Title: Caenorhabditis elegans BPTI/Kunitz inhibitor domain-containing protein (CELE_K10D3.4) [Q21418]

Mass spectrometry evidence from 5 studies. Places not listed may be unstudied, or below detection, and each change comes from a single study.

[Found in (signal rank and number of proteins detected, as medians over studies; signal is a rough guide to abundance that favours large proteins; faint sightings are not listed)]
larva [no. 1100 of 3300 (1 study)]
whole animal [no. 2200 of 4300 (1 study)]
young adult [no. 2900 of 5200 (2 studies, 2600 to 3200)]

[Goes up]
L3 larvae (exiting dauer) vs dauer larvae — whole daf-2(e1370) mutant Caenorhabditis elegans larvae — quantified only in L3 larva (n=3)

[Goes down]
UV-B (60 mJ/cm2, 6 h) vs mock treatment — whole L1 larvae of Caenorhabditis elegans (wild type N2) — 61x (n=5)
UV-B (60 mJ/cm2, 6 h) vs mock treatment — whole L1 larvae of Caenorhabditis elegans lin-52(n771) mutants — 49x (n=5)
cisplatin (300 ug/ml, 6 h) vs untreated — 1-day-old adult Caenorhabditis elegans wild-type worms — 1.6x (n=4)